**Rattus norvegicus Prmt9 – Protein arginine methyltransferase 9**

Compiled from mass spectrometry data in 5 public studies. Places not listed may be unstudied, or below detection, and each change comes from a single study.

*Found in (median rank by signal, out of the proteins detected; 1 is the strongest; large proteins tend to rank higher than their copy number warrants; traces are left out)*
- cultured neuronal cells — #3400 of 6300 (1 study)
- heart — #4200 of 6700 (1 study)
- neurointermediate lobe of pituitary — #4400 of 7000 (1 study)
- INS-1E cells — #5900 of 10000 (1 study)
- heart primordium — #5000 of 7200 (1 study)